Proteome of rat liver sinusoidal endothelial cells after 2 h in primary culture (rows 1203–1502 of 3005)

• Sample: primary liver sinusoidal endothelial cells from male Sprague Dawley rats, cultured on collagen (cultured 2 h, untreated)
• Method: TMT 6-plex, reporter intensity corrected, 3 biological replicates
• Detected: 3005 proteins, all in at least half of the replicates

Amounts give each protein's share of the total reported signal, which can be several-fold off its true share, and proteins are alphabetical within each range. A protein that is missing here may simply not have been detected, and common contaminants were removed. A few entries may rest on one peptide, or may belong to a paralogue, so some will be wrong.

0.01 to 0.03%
• Abi1 – Abl interactor 1
• Acly – ATP-citrate synthase
• Actg1 – Actin, cytoplasmic 2
• Actl6a – Actin-like 6A
• Actr1b – ARP1 actin-related protein 1 homolog B
• Adam10 – Disintegrin and metalloproteinase domain-containing protein 10
• Adpgk – ADP-dependent glucokinase
• Adprh – ADP-ribosylhydrolase ARH1
• Adrm1 – Proteasomal ubiquitin receptor ADRM1
• Adss – Adenylosuccinate synthetase isozyme 2
• Ahsa1 – Activator of Hsp90 ATPase activity 1
• Aifm1 – Apoptosis-inducing factor 1, mitochondrial
• Alad – Delta-aminolevulinic acid dehydratase
• Ap1m1 – AP-1 complex subunit mu-1
• Aqp1 – Aquaporin-1
• Arglu1 – Arginine and glutamate-rich protein 1
• Arhgap17 – Rho GTPase-activating protein 17
• Arhgef1 – Rho guanine nucleotide exchange factor 1
• Arl1 – ADP-ribosylation factor-like protein 1
• Arl3 – ADP-ribosylation factor-like protein 3
• Arl6ip5 – PRA1 family protein 3
• Arrb2 – Beta-arrestin-2
• Arvcf – Splicing regulator ARVCF
• Asl – Argininosuccinate lyase
• Asph – Aspartate-beta-hydroxylase
• Ass1 – Argininosuccinate synthase
• Atox1 – Copper transport protein ATOX1
• Atp5mk – ATP synthase F(0) complex subunit k, mitochondrial
• Atp6v0a1 – V-type proton ATPase 116 kDa subunit a 1
• Atp6v1e1 – V-type proton ATPase subunit E 1
• Atp8a1 – ATPase phospholipid transporting 8A1
• Bin1 – Myc box-dependent-interacting protein 1
• Bmp2k – BMP2 inducible kinase
• Brk1 – BRICK1, SCAR/WAVE actin-nucleating complex subunit
• Cab39 – Calcium-binding protein 39
• Casp1 – Caspase-1
• Cav1 – Caveolin-1
• Ccdc22 – Coiled-coil domain-containing protein 22
• Ccdc93 – Coiled-coil domain-containing protein 93
• Cdc42ep4 – CDC42 effector protein (Rho GTPase binding) 4 (Predicted), isoform CRA_a
• Chd4 – Chromodomain helicase DNA-binding protein 4
• Chmp1a – Charged multivesicular body protein 1A
• Cirbp – Cold-inducible RNA-binding protein
• Cisd2 – CDGSH iron sulfur domain 2
• Col4a1 – Collagen type IV alpha 1 chain
• Cope – Coatomer subunit epsilon
• Cops3 – COP9 signalosome complex subunit 3
• Cops4 – COP9 signalosome complex subunit 4
• Copz1 – Coatomer protein complex, subunit zeta 1
• Cox6c2/Cox6c1 – Cytochrome c oxidase subunit 6C-2
• Csk – Tyrosine-protein kinase CSK
• Ctss – Cathepsin S
• Cttnbp2nl – CTTNBP2 N-terminal like (Predicted), isoform CRA_a
• Cyp2b3 – Cytochrome P450 2B3
• Cyp2c7 – Cytochrome P450 2C7
• Cyp2d26 – Cytochrome P450 2D26
• Cyp4a2 – Cytochrome P450 4A2
• Dcps – m7GpppX diphosphatase
• Ddah2 – Putative hydrolase DDAH2
• Ddx46 – Probable ATP-dependent RNA helicase DDX46
• Ddx58 – DEAD (Asp-Glu-Ala-Asp) box polypeptide 58 (Predicted)
• Ddx6 – DEAD-box helicase 6
• Decr1 – 2,4-dienoyl-CoA reductase [(3E)-enoyl-CoA-producing], mitochondrial
• Des – Desmin
• Dnase2 – Deoxyribonuclease-2-alpha
• Dnm1l – Dynamin-1-like protein
• Dock6 – Dedicator of cytokinesis 6
• Dynlrb1 – Dynein light chain roadblock-type 1
• Eif1ax – Eukaryotic translation initiation factor 1A, X-linked
• Eif1b – Eukaryotic translation initiation factor 1B
• Eif3d – Eukaryotic translation initiation factor 3 subunit D
• Eif3f – Eukaryotic translation initiation factor 3 subunit F
• Eif3h – Eukaryotic translation initiation factor 3 subunit H
• Eif3i – Eukaryotic translation initiation factor 3 subunit I
• Eif3k – Eukaryotic translation initiation factor 3 subunit K
• Eif3l – Eukaryotic translation initiation factor 3, subunit 6 interacting protein
• Eif3m – Eukaryotic translation initiation factor 3 subunit M
• Eif4e – Eukaryotic translation initiation factor 4E
• Eif5b – Eukaryotic translation initiation factor 5B
• Eif6 – Eukaryotic translation initiation factor 6
• Eml4 – Echinoderm microtubule-associated protein-like 4
• Enpp4 – Ectonucleotide pyrophosphatase/phosphodiesterase 4
• Exoc4 – Exocyst complex component 4
• Exoc5 – Exocyst complex component 5
• Fabp3 – Fatty acid-binding protein, heart
• Fam107b – Protein FAM107B
• Farsb – Phenylalanyl-tRNA synthetase, beta subunit
• Fau – Small ribosomal subunit protein eS30
• Fbl – rRNA 2'-O-methyltransferase fibrillarin
• Fhl3 – Four and a half LIM domains 3
• Fis1 – Mitochondrial fission 1 protein
• Fkbp3 – Peptidylprolyl isomerase
• Fkbp9 – Peptidyl-prolyl cis-trans isomerase FKBP9
• G3bp2 – G3BP stress granule assembly factor 2
• Git1 – ARF GTPase-activating protein GIT1
• Glyatl1 – Glycine-N-acyltransferase-like 1
• Gng2 – Guanine nucleotide-binding protein subunit gamma
• Gorasp2 – Golgi reassembly-stacking protein 2
• Gsr – Glutathione reductase
• Gstt3 – Glutathione S-transferase, theta 3
• H3-3b – Histone H3.3
• Hacl1 – 2-hydroxyacyl-CoA lyase 1
• Hao1 – 2-Hydroxyacid oxidase 1
• Hcfc1 – Host cell factor 1
• Hdac1 – Histone deacetylase 1
• Hint2 – Histidine triad nucleotide binding protein 2 (Predicted), isoform CRA_a
• Hist3h2bb – Histone H2B
• Hk3 – Hexokinase-3
• Hmga1 – High mobility group protein HMG-I/HMG-Y
• Hnrnph2 – Heterogeneous nuclear ribonucleoprotein H2
• Hnrnph3 – Heterogeneous nuclear ribonucleoprotein H3
• Hsd17b12 – Very-long-chain 3-oxoacyl-CoA reductase
• Iqgap2 – IQ motif-containing GTPase-activating protein 2
• Ist1 – IST1 homolog
• Jak1 – Tyrosine-protein kinase
• Katnal2 – Katanin p60 ATPase-containing subunit A-like 2
• Lamtor1 – Ragulator complex protein LAMTOR1
• Lamtor3 – Ragulator complex protein LAMTOR3
• Lmf2 – Lipase maturation factor 2
• LOC100361838 – Small nuclear ribonucleoprotein polypeptide E
• Lsm2 – U6 snRNA-associated Sm-like protein LSm2
• Luc7l3 – LUC7-like 3 pre-mRNA-splicing factor
• Lypla1 – Acyl-protein thioesterase 1
• Lyz1/Lyz2 – Lysozyme C-1
• Lzic – Protein LZIC
• Macf1 – Microtubule-actin cross-linking factor 1
• Man2b1 – Alpha-mannosidase
• Maob – Amine oxidase [flavin-containing] B
• Map1b – Microtubule-associated protein 1B
• Map2k1 – Dual specificity mitogen-activated protein kinase kinase 1
• Mapk12 – Mitogen-activated protein kinase 12
• Mapk15 – Mitogen-activated protein kinase 15
• Mapre2 – Microtubule-associated protein RP/EB family member 2
• Mars – Methionyl-tRNA synthetase
• Mat2a – S-adenosylmethionine synthase isoform type-2
• Mbnl2 – Muscleblind-like protein 2
• Mlkl – Mixed lineage kinase domain-like pseudokinase
• Mpc2 – Mitochondrial pyruvate carrier 2
• Mt-atp8 – ATP synthase F(0) complex subunit 8
• Mta2 – Metastasis-associated 1 family, member 2
• Mtdh – Protein LYRIC
• Mtmr12 – Myotubularin-related protein 12
• Naaa – N-acylethanolamine-hydrolyzing acid amidase
• Napg – NSF attachment protein gamma
• Naxe – NAD(P)H-hydrate epimerase
• Ncstn – Nicastrin
• Ndufs2 – NADH dehydrogenase [ubiquinone] iron-sulfur protein 2, mitochondrial
• Ndufs3 – NADH dehydrogenase (Ubiquinone) Fe-S protein 3 (Predicted), isoform CRA_c
• Ndufs5 – NADH dehydrogenase (Ubiquinone) Fe-S protein 5
• Nfkb1 – Nuclear factor NF-kappa-B p105 subunit
• Nipsnap2 – Glioblastoma amplified sequence
• Nit1 – Deaminated glutathione amidase
• Nova2 – NOVA alternative-splicing regulator 2
• Npepl1 – Aminopeptidase-like 1
• Nucks1 – Nuclear ubiquitous casein and cyclin-dependent kinase substrate 1
• Nudt21 – Cleavage and polyadenylation specificity factor subunit 5
• Nup93 – Nuclear pore complex protein Nup93
• Nxn – Nucleoredoxin
• Olr560 – Olfactory receptor
• Oxsr1 – Oxidative-stress responsive 1 (Predicted)
• Pabpn1 – Poly(A) binding protein, nuclear 1, isoform CRA_a
• Pafah1b2 – Platelet-activating factor acetylhydrolase IB subunit alpha2
• Paics – Bifunctional phosphoribosylaminoimidazole carboxylase/phosphoribosylaminoimidazole succinocarboxamide synthetase
• Parp9 – Parp9 protein
• Pcca – Propionyl-CoA carboxylase alpha chain, mitochondrial
• Pcmt1 – Protein-L-isoaspartate(D-aspartate) O-methyltransferase
• Pdcd5 – Programmed cell death 5
• Pfdn1 – Prefoldin 1 (Predicted)
• Pfdn2 – Prefoldin subunit 2
• Pla2g15 – Lysosomal phospholipase A and acyltransferase
• Pld4 – Phospholipase D family, member 4
• Plec – Plectin
• Plin2 – Perilipin
• Pon2 – Serum paraoxonase/arylesterase 2
• Ppfibp1 – PPFIA-binding protein 1
• Ppm1f – Protein phosphatase 1F
• Ppp1r2 – Protein phosphatase inhibitor 2
• Ppp2ca – Serine/threonine-protein phosphatase 2A catalytic subunit alpha isoform
• Prdx3 – Thioredoxin-dependent peroxide reductase, mitochondrial
• Prkaca – cAMP-dependent protein kinase catalytic subunit alpha
• Prkra – Interferon-inducible double-stranded RNA-dependent protein kinase activator A
• Psip1 – PC4 and SFRS1-interacting protein
• Psmb7 – Proteasome subunit beta type-7
• Psmb8 – Proteasome subunit beta type-8
• Psmd12 – Proteasome (Prosome, macropain) 26S subunit, non-ATPase, 12
• Psmd14 – Proteasome (Prosome, macropain) 26S subunit, non-ATPase, 14
• Ptpn23 – Tyrosine-protein phosphatase non-receptor type 23
• Puf60 – Poly(U)-binding-splicing factor PUF60
• Pyroxd2 – Pyridine nucleotide-disulfide oxidoreductase domain-containing protein 2
• Q5U2Q3 – Ester hydrolase C11orf54 homolog
• Rab5a – Ras-related protein Rab-5A
• Rab8a – Ras-related protein Rab-8A
• Rab8b – Ras-related protein Rab-8B
• Ranbp2 – RAN-binding protein 2
• Rangap1 – RAN GTPase-activating protein 1
• Rap1a – Ras-related protein Rap-1A
• Rap2a – RAS related protein 2a
• Rbbp9 – Serine hydrolase RBBP9
• Renbp – N-acylglucosamine 2-epimerase
• RGD1561590 – RCG23529, isoform CRA_a
• RGD1565048 – Similar to 60S ribosomal protein L9
• Rpl19 – Large ribosomal subunit protein eL19
• Rpl29 – Large ribosomal subunit protein eL29
• Rpl35 – Large ribosomal subunit protein uL29
• Rprd1b – Regulation of nuclear pre-mRNA domain-containing 1B
• Rraga/RragB – Ras-related GTP-binding protein A
• Ruvbl1 – RuvB-like 1
• Ruvbl2 – RuvB-like helicase
• Scamp2 – Secretory carrier-associated membrane protein
• Sccpdh – Saccharopine dehydrogenase-like oxidoreductase
• Scfd1 – Sec1 family domain-containing protein 1
• Sec11a – Signal peptidase complex catalytic subunit SEC11A
• Serpine1 – Plasminogen activator inhibitor 1
• Sh3bgrl2 – SH3 domain-binding glutamate-rich protein-like 2
• Shmt2 – Serine hydroxymethyltransferase
• Slc25a1 – Tricarboxylate transport protein, mitochondrial
• Slc27a5 – Long-chain fatty acid transport protein 5
• Slc43a3 – Solute carrier family 43, member 3
• Slc9a9 – Sodium/hydrogen exchanger 9
• Snap29 – Synaptosomal-associated protein 29
• Snrpa1 – Small nuclear ribonucleoprotein polypeptide A'
• Snx18 – Sorting nexin
• Snx27 – Sorting nexin-27
• Snx8 – Sorting nexin 8
• Spcs2 – Signal peptidase complex subunit 2
• Srrm2 – Serine/arginine repetitive matrix 2
• Srsf10 – FUS interacting protein (Serine-arginine rich) 1
• Stam – Signal transducing adaptor molecule
• Stk24 – Serine/threonine-protein kinase 24
• Strn – Striatin
• Surf4 – Surfeit 4, isoform CRA_a
• Susd2 – Sushi domain-containing 2
• Swap70 – SWAP complex protein (Predicted), isoform CRA_b
• Synm – RCG24674, isoform CRA_e
• Tap2 – Antigen peptide transporter 2
• Tbc1d15 – TBC1 domain family, member 15
• Tbc1d9b – Similar to TBC1 domain family, member 8
• Tcerg1 – Tcerg1 protein
• Tm9sf2 – Transmembrane 9 superfamily member 2
• Tm9sf3 – Transmembrane 9 superfamily member
• Tma7 – Uncharacterized protein
• Tmx1 – Thioredoxin domain containing 1
• Tom1l2 – Target of myb1-like 2 membrane-trafficking protein
• Tor1aip1 – Torsin-1A-interacting protein 1
• Tp53i11 – Tumor protein p53-inducible protein 11
• Trap1 – Heat shock protein 75 kDa, mitochondrial
• Tsc22d1/Tsc22d3/Tsc22d4 – TSC22 domain family protein 1
• Uap1l1 – UDP-N-acetylglucosamine pyrophosphorylase 1-like 1
• Ubap2l – RCG62582, isoform CRA_c
• Ubqln1 – Ubiquilin-1
• Ufc1 – Ubiquitin-fold modifier-conjugating enzyme 1
• Uqcrh – Cytochrome b-c1 complex subunit 6, mitochondrial
• Usp14 – Ubiquitin-specific peptidase 14
• Usp7 – Ubiquitin carboxyl-terminal hydrolase 7
• Usp9x – Ubiquitin specific peptidase 9, X chromosome (Predicted)
• Vamp8 – Vesicle-associated membrane protein 8
• Vta1 – Similar to RIKEN cDNA 1110059P08
• Vti1a – Vesicle transport through interaction with t-SNAREs homolog 1A
• Washc5 – Similar to Hypothetical protein MGC31278

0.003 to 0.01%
• Abcf1 – ATP-binding cassette sub-family F member 1
• Afdn – Afadin
• Aimp2 – Aminoacyl tRNA synthase complex-interacting multifunctional protein 2
• Aldh16a1 – Aldehyde dehydrogenase family 16 member A1
• Arl6ip1 – ADP-ribosylation factor-like 6 interacting protein 1
• Arpp19 – cAMP-regulated phosphoprotein 19
• Atxn2l – Ataxin 2-like
• Ces1e – Carboxylesterase 1E
• Commd3 – COMM domain-containing protein 3
• Cops5 – COP9 signalosome subunit 5
• Creld2 – Protein disulfide isomerase Creld2
• Dnajc5 – DnaJ homolog subfamily C member 5
• Eloc – Elongin-C
• Epb41 – Erythrocyte membrane protein band 4.1
• Gimap5 – GTPase IMAP family member 5
• Gstk1 – Glutathione S-transferase kappa 1
• Guk1 – Guanylate kinase 1
• Hmgb3 – High mobility group box 3
• Isyna1 – Inositol-3-phosphate synthase 1
• Mnda – Interferon activated gene 204
• Ndufa7 – NADH:ubiquinone oxidoreductase subunit A7
• Ndufb5 – NADH dehydrogenase (Ubiquinone) 1 beta subcomplex, 5 (Predicted), isoform CRA_b
• Ndufv2 – NADH dehydrogenase [ubiquinone] flavoprotein 2, mitochondrial
• Nmt1 – Glycylpeptide N-tetradecanoyltransferase 1
• Pdap1 – 28 kDa heat- and acid-stable phosphoprotein
• Ppp1r7 – Protein phosphatase 1 regulatory subunit 7
• Ptbp3 – Polypyrimidine tract-binding protein 3
• Ptp4a2 – Protein tyrosine phosphatase type IVA 2
• Pttg1ip – Pituitary tumor-transforming gene 1 protein-interacting protein
• Rpl36 – Large ribosomal subunit protein eL36
• Rtn3 – Reticulon-3
• Scamp3 – Secretory carrier-associated membrane protein
• Selenbp1 – Methanethiol oxidase
• Sf3b5 – Splicing factor 3B subunit 5
• Sfr1 – Swi5-dependent recombination DNA repair protein 1 homolog
• Sord – Sorbitol dehydrogenase
• Strn3 – Striatin-3
• Tcirg1 – V-type proton ATPase subunit a
• Tmed5 – Transmembrane emp24 domain-containing protein 5
• Uchl3 – Ubiquitin carboxyl-terminal hydrolase isozyme L3
• Ufm1 – Ubiquitin-fold modifier 1